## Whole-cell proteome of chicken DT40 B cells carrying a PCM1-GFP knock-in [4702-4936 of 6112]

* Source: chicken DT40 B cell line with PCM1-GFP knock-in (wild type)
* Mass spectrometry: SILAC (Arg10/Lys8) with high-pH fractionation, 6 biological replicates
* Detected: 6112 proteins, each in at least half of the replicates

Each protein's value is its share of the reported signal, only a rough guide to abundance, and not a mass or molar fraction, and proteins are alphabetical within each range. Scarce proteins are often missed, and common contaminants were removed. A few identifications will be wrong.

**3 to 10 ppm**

| Id | Accession | Description |
| --- | --- | --- |
| A0A1D5NX51 | A0A1D5NX51 | Uncharacterized protein |
| A0A1D5NZ10 | A0A1D5NZ10 | Uncharacterized protein |
| A0A1D5P1H8 | A0A1D5P1H8 | Isoform of A0A1D5P7H6, Uncharacterized protein |
| A0A1D5P8E6 | A0A1D5P8E6 | Uncharacterized protein |
| A0A1D5PDK5 | A0A1D5PDK5 | Uncharacterized protein |
| A0A1D5PFU3 | A0A1D5PFU3 | Uncharacterized protein |
| A0A1D5PGJ1 | A0A1D5PGJ1 | Uncharacterized protein |
| A0A1D5PH84 | A0A1D5PH84 | Isoform of E1BRX4, Sideroflexin |
| A0A1D5PHG8 | A0A1D5PHG8 | Isoform of F1NG02, Uncharacterized protein |
| A0A1D5PI20 | A0A1D5PI20 | Uncharacterized protein |
| A0A1D5PLG0 | A0A1D5PLG0 | Uncharacterized protein |
| A0A1D5PMX6 | A0A1D5PMX6 | Uncharacterized protein |
| A0A1D5PNK5 | A0A1D5PNK5 | Isoform of A0A1D5NVG2, Uncharacterized protein |
| A0A1D5PNQ8 | A0A1D5PNQ8 | Uncharacterized protein |
| A0A1D5PQM0 | A0A1D5PQM0 | Uncharacterized protein |
| A0A1D5PRG5 | A0A1D5PRG5 | Uncharacterized protein |
| A0A1D5PSG2 | A0A1D5PSG2 | Uncharacterized protein |
| A0A1D5PT85 | A0A1D5PT85 | Uncharacterized protein |
| ACOX3 | E1C1E9 | Acyl-coenzyme A oxidase |
| ACTN2 | P20111 | Alpha-actinin-2 |
| ADARB1 | Q90VZ5 | Isoform of A0A1D5NWS7, Adenosine deaminase |
| AEBP2 | A0A1D5PMP0 | Zinc finger protein AEBP2 |
| ALKBH2 | A0A1L1RKI4 | Isoform of A0A1D5P2S2, Uncharacterized protein |
| ANAPC10 | Q5ZL04 | Anaphase-promoting complex subunit 10 |
| ARL15 | F1NMW9 | Isoform of A0A1D5NU31, Uncharacterized protein |
| ATM | E1C0Q6 | Uncharacterized protein |
| ATP11B | A0A1D5PJF6 | Isoform of A0A1D5NT64, Phospholipid-transporting ATPase |
| ATP6AP1 | F1NNV6 | Uncharacterized protein |
| ATP6V0A2 | F1NNN8 | V-type proton ATPase subunit a |
| BCR | E1C0M5 | Uncharacterized protein |
| BLK | E1BYL7 | Tyrosine-protein kinase |
| BRIP1 | Q3YK19 | Fanconi anemia group J protein homolog |
| BTBD9 | Q5ZK96 | Uncharacterized protein |
| C1GALT1C1 | E1BSH4 | Uncharacterized protein |
| C3H6ORF203 | F1NMS1 | C6orf203 homolog |
| C9H21ORF2 | F1NW25 | Uncharacterized protein |
| CAMKK1 | F1NKZ8 | Uncharacterized protein |
| CBS | E1BYG4 | Cystathionine beta-synthase |
| CCDC77 | E1BQS8 | Uncharacterized protein |
| CCNYL1 | F1P0V0 | Uncharacterized protein |
| CCSER2 | A0A1D5PRA4 | Uncharacterized protein |
| CDIN1 | Q5F476 | CDAN1-interacting nuclease 1 |
| CENPF | E1C703 | Uncharacterized protein |
| CEP250 | R4GF37 | Isoform of A0A1D5PIH8, Uncharacterized protein |
| CIP2A | Q5ZMJ7 | Protein CIP2A homolog |
| COMMD4 | A0A1D5NWU4 | Isoform of F1NNT4, Uncharacterized protein |
| CSRP2BP | E1BWL0 | Uncharacterized protein |
| CTSH | A0A1D5PG47 | Uncharacterized protein |
| DDHD1 | E1C0T5 | DDHD domain containing 1 |
| DERL3 | F6RIR9 | Derlin |
| DNA2 | Q5ZKG3 | DNA replication ATP-dependent helicase/nuclease DNA2 |
| DTX2 | E1BWT2 | Uncharacterized protein |
| E1BYS7 | E1BYS7 | Uncharacterized protein |
| E1C0S7 | E1C0S7 | Uncharacterized protein |
| E1C3P5 | E1C3P5 | Uncharacterized protein |
| EAF1 | A0A1D5P3X7 | Uncharacterized protein |
| EBF1 | F1N9Q3 | Uncharacterized protein |
| EME1 | V5Y0N1 | Uncharacterized protein |
| ETS1 | P13474 | Transforming protein p54/c-ets-1 |
| EVI2A | A0A1D5NZ80 | Uncharacterized protein |
| F1N9R9 | F1N9R9 | Uncharacterized protein |
| F1NEV6 | F1NEV6 | Uncharacterized protein |
| F1NLZ8 | F1NLZ8 | Uncharacterized protein |
| F1NMF5 | F1NMF5 | Uncharacterized protein |
| F1NXU6 | F1NXU6 | Uncharacterized protein |
| FASTKD5 | A0A1L1RWF8 | Uncharacterized protein |
| FBXL18 | Q5F3Z8 | Uncharacterized protein |
| FBXO7 | F1NEB0 | Isoform of F1NEB0, Uncharacterized protein |
| FIG4 | R4GKR3 | Uncharacterized protein |
| FTSJ2 | A0A1D5PKT8 | Isoform of F1NZH9, Uncharacterized protein |
| G6PC3 | A0A1D5PUF1 | Glucose-6-phosphatase |
| GAN | F1NH29 | Uncharacterized protein |
| Gga.15324 | Q5F3Q8 | Uncharacterized protein |
| GGACT | E1BZY3 | Uncharacterized protein |
| GID4 | A0A1D5PN65 | Isoform of F1NEN3, Uncharacterized protein |
| GNA11 | Q71RI7 | Guanine nucleotide-binding protein G11 alpha-subunit |
| GPAT3 | Q5ZLL8 | Glycerol-3-phosphate acyltransferase 3 |
| GPR89 | Q5F448 | Golgi pH regulator |
| GTF2A2 | A1IIE5 | Transcription initiation factor IIA subunit 2 |
| GTF2H2 | E1C9E6 | Uncharacterized protein |
| HDAC7 | A0A1D5PBB1 | Uncharacterized protein |
| HPS1 | Q5ZIL0 | Uncharacterized protein |
| HPS4 | F1NQT3 | Uncharacterized protein |
| HPS6 | E1C2Y8 | Uncharacterized protein |
| HSF1 | P38529 | Heat shock factor protein 1 |
| IBTK | F1NXV1 | Uncharacterized protein |
| IFT27 | A0A1D5PME6 | Uncharacterized protein |
| IGHMBP2 | E1BY42 | Uncharacterized protein |
| ING3 | Q5ZK36 | Inhibitor of growth protein 3 |
| INTU | F1NC43 | Uncharacterized protein |
| ITFG2 | E1BTL2 | Uncharacterized protein |
| ITGA2 | F1N8T2 | Isoform of A0A1D5PHA5, Uncharacterized protein |
| IVD | A0A1D5P5B2 | Uncharacterized protein |
| JADE3 | E1BW66 | Uncharacterized protein |
| KCTD5 | A0A1L1RKE3 | Isoform of A0A1L1RVU9, Uncharacterized protein |
| KDM4C | F1N9S1 | Uncharacterized protein |
| KNDC1 | E1C9J1 | Uncharacterized protein |
| KXD1 | A0A1D5NT45 | Uncharacterized protein |
| LGALS8 | Q5ZJS8 | Galectin |
| LIN52 | Q5ZJQ3 | Protein lin-52 homolog |
| LOC100858798 | R4GJ92 | Nicotinamide riboside kinase 2 |
| LOC101749378 | A0A1D5PUS2 | Isoform of A0A1D5PVH4, Uncharacterized protein |
| LOC107050049 | A0A1D5PRT4 | Uncharacterized protein |
| MCU | A0A1D5P9H3 | Isoform of A0A1D5P9H3, Uncharacterized protein |
| MEF2BNB | E1C745 | BLOC-1 related complex subunit 8 |
| METTL9 | Q5ZMH6 | Protein-L-histidine N-pros-methyltransferase |
| MICU1 | E1BWC6 | Uncharacterized protein |
| MOXD1 | Q98ST7 | DBH-like monooxygenase protein 1 |
| MTMR8 | Q5F452 | Phosphatidylinositol-3,5-bisphosphate 3-phosphatase MTMR8 |
| MUL1 | A0A1D5PLC4 | Uncharacterized protein |
| MYC | P01109 | Myc proto-oncogene protein |
| N4BP1 | Q5ZLE9 | NEDD4-binding protein 1 |
| NADSYN1 | Q5ZMA6 | Glutamine-dependent NAD(+) synthetase |
| NBEAL2 | A0A1D5NVF2 | Uncharacterized protein |
| NCOA1 | Q5F393 | Isoform of Q5F393, Uncharacterized protein |
| NET1 | Q5ZJM0 | Uncharacterized protein |
| NISCH | A0A1D5PQA3 | Uncharacterized protein |
| NOTCH1 | F1NZ70 | Uncharacterized protein |
| NPRL3 | F1NEU3 | Isoform of A0A1D5PQD7, Uncharacterized protein |
| NTHL1 | A7M7B9 | Endonuclease III-like protein 1 |
| NUBPL | A0A1D5PMK7 | Uncharacterized protein |
| ORC1 | Q5ZMC5 | Uncharacterized protein |
| OSBPL8 | F1N9F3 | Isoform of A0A1D5PGC8, Oxysterol-binding protein |
| OSCP1 | A0A1D5P5A5 | Isoform of F1NY72, Uncharacterized protein |
| OXNAD1 | A0A1L1RK39 | Isoform of A0A1D5P579, Uncharacterized protein |
| PBX3 | A0A1D5P3D1 | Isoform of F1P3W1, Uncharacterized protein |
| PCSK7 | A0A1D5P0B8 | Uncharacterized protein |
| PDLIM7 | Q679P3 | PDZ and LIM domain protein 7 |
| PDZD8 | R4GJL4 | Uncharacterized protein |
| PEX1 | E1BY08 | Uncharacterized protein |
| PIAS2 | Q5ZIN4 | Isoform of Q5ZIN4, Uncharacterized protein |
| PIP4K2B | A0A1D5PV96 | Isoform of A0A1D5PV96, Uncharacterized protein |
| PLG | F1NWX6 | Plasminogen |
| PNPLA7 | A0A1D5NTC9 | Isoform of A0A1D6UPS6, Uncharacterized protein |
| POFUT2 | F6UZB4 | Uncharacterized protein |
| POLE2 | Q5ZKQ6 | DNA polymerase epsilon subunit 2 |
| POP4 | A0A1L1S0V7 | Isoform of A0A1D5P962, Uncharacterized protein |
| PPP1R12B | Q10729 | Isoform of A0A1D5NZG0, Uncharacterized protein |
| PPP1R2 | Q5F327 | Uncharacterized protein |
| PRDM15 | E1BZC6 | Isoform of A0A1D5PTE3, Uncharacterized protein |
| PRDM2 | A0A1D5P015 | Isoform of A0A1D5PT43, Uncharacterized protein |
| PRTFDC1 | E1C5K1 | Uncharacterized protein |
| R3HDM4 | A0A1D5PML7 | Isoform of F1P3H3, Uncharacterized protein |
| RAB28 | A0A1D5P3W0 | Isoform of E1C4K4, Uncharacterized protein |
| RELB | P51509 | Transcription factor RelB homolog |
| RIC1 | E1BZU6 | Isoform of E1BZU6, Uncharacterized protein |
| RNF170 | D5M8S4 | RNF170 protein |
| RNF8 | A0A1D5NYS3 | Isoform of E1C4A8, Uncharacterized protein |
| RNPC3 | F1NVY1 | Uncharacterized protein |
| RTTN | F1P3H8 | Uncharacterized protein |
| RYBP | A0A1D5PYG9 | Uncharacterized protein |
| SAP30 | A0A1D5PS35 | Uncharacterized protein |
| SDHAF2 | A0A1D5NWE7 | Succinate dehydrogenase assembly factor 2, mitochondrial |
| SEC61A2 | A0A1D5NXC6 | Uncharacterized protein |
| SECISBP2 | F1NS30 | Uncharacterized protein |
| SELO | A0A1D5PL85 | Uncharacterized protein |
| SENP6 | A0A1D5PQK0 | Isoform of A0A1D5NZR4, Uncharacterized protein |
| SETD1B | Q5F3P8 | Histone-lysine N-methyltransferase SETD1B |
| SLAIN2 | F1NZZ4 | Uncharacterized protein |
| SLBP | Q6B7Z7 | Isoform of Q6B7Z7, Uncharacterized protein |
| SLC20A1 | F1P3I3 | Phosphate transporter |
| SLC25A30 | F1NXC0 | Uncharacterized protein |
| SLC30A7 | Q5MNV6 | Zinc transporter 7 |
| SLC35B2 | F1NC34 | Uncharacterized protein |
| SLC38A10 | E1BTM6 | Uncharacterized protein |
| SNX30 | F1ND98 | Uncharacterized protein |
| SPRED2 | F1NRN5 | Uncharacterized protein |
| SRA1 | A0A1D5PC97 | Uncharacterized protein |
| SREK1 | A0A1D5PFW3 | Uncharacterized protein |
| SSFA2 | F1NKX6 | Isoform of A0A1D5P1E0, Uncharacterized protein |
| ST7 | A0M8U1 | Suppressor of tumorigenicity 7 protein homolog |
| STK11IP | Q5F479 | Serine/threonine-protein kinase 11-interacting protein |
| SUPT20H | Q5ZM71 | Transcription factor SPT20 homolog |
| TBC1D14 | E1C2A7 | Uncharacterized protein |
| TBC1D22A | Q5ZMI3 | Uncharacterized protein |
| TBCEL | E1C0G0 | Uncharacterized protein |
| TBP | O13270 | TATA-box-binding protein |
| TCP11L1 | F1NSD6 | Uncharacterized protein |
| TLE1 | E1C492 | Isoform of A0A1D5PPC0, Uncharacterized protein |
| TSPAN14 | F1NYP2 | Tetraspanin |
| TTC13 | A0A1D5NYY3 | Uncharacterized protein |
| TTC30A | F1NET7 | Uncharacterized protein |
| TWNK | Q5ZIW1 | Twinkle mtDNA helicase |
| TXNDC15 | A0A1D5PWP3 | Thioredoxin domain containing 15 |
| UBA7 | A0A1D5PD02 | Uncharacterized protein |
| UBE2J2 | E1BZ66 | Uncharacterized protein |
| UBN1 | A0A1D5P4M9 | Isoform of A0A1D5P9Y4, Uncharacterized protein |
| USP8 | A0A1D5PG34 | Uncharacterized protein |
| VHL | R4GLJ6 | Uncharacterized protein |
| VMA21 | Q5ZLL0 | Vacuolar ATPase assembly integral membrane protein VMA21 |
| VPS29L | E1C8L9 | Vacuolar protein sorting-associated protein 29 |
| ZBTB2 | F1NNA0 | Uncharacterized protein |
| ZBTB38 | A0A1D5PUW4 | Uncharacterized protein |
| ZFYVE19 | E1BUQ7 | Uncharacterized protein |
| ZNF276 | F1NLX3 | Zinc finger protein 276 |
| ZNF507 | A0A1D5PA41 | Uncharacterized protein |
| ZNF592 | A0A1D5NW99 | Uncharacterized protein |
| ZNF593 | Q5ZIT0 | Uncharacterized protein |
| ZNF654 | F1NRE6 | Uncharacterized protein |

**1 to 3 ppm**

| Id | Protein id | Description |
| --- | --- | --- |
| A0A1D5PD84 | A0A1D5PD84 | Uncharacterized protein |
| A0A1D5PGU3 | A0A1D5PGU3 | Uncharacterized protein |
| A0A1D5PNB3 | A0A1D5PNB3 | Isoform of A0A1D5PD78, Uncharacterized protein |
| BASP1 | P23614 | Brain acid soluble protein 1 homolog |
| BLM | Q9I920 | RecQ-like DNA helicase BLM |
| BRAF | Q04982 | Serine/threonine-protein kinase B-raf |
| CEP76 | E1BZ70 | Uncharacterized protein |
| DDX59 | E1BXX5 | Uncharacterized protein |
| DEPDC6 | A0A1D5PL02 | DEP domain containing MTOR-interacting protein |
| DOPEY1 | A0A1D5P0I4 | Isoform of E1BQT3, Uncharacterized protein |
| DROSHA | F1NQC9 | Isoform of R4GIX1, Uncharacterized protein |
| E1BU10 | E1BU10 | Uncharacterized protein |
| E1C6L0 | E1C6L0 | Uncharacterized protein |
| F1NKQ0 | F1NKQ0 | Uncharacterized protein |
| F1P446 | F1P446 | Uncharacterized protein |
| F8A3 | R4GHM5 | Uncharacterized protein |
| GPRIN3 | R4GH95 | Uncharacterized protein |
| IFT22 | A0A1L1RKC4 | Isoform of F1NYS6, Uncharacterized protein |
| KRAS | A0A1D5NY37 | Isoform of A0A1D5PT95, Uncharacterized protein |
| LBH | Q5ZM46 | Protein LBH |
| MAP3K1 | F1N938 | Uncharacterized protein |
| NARF | E1BYV6 | Uncharacterized protein |
| NSUN4 | E1C522 | Isoform of A0A1L1RSQ1, Uncharacterized protein |
| NSUN6 | E1BQJ7 | Uncharacterized protein |
| PABPC4 | E1C903 | Polyadenylate-binding protein |
| PRC1 | F1P2A8 | Uncharacterized protein |
| PRKD1 | F1NHL1 | Serine/threonine-protein kinase |
| RC3H2 | F1NZ02 | Uncharacterized protein |
| RLF | F1ND57 | Uncharacterized protein |
| SLC39A11 | A0A1D5P4L1 | Isoform of A0A1D5PS38, Uncharacterized protein |
| TMEM129 | Q5ZI25 | Transmembrane protein 129 |
| TMEM242 | F1P473 | Uncharacterized protein |
| TOP1MT | A0A1D5P8D8 | Uncharacterized protein |
| TSR3 | A0A1L1RSZ7 | Isoform of F1P1D0, Probable ribosome biogenesis protein TSR3 |
| TTC14 | Q5ZI98 | Uncharacterized protein |
| ZFAND1 | A0A1D5PDC2 | Isoform of A0A1D5PDC2, Uncharacterized protein |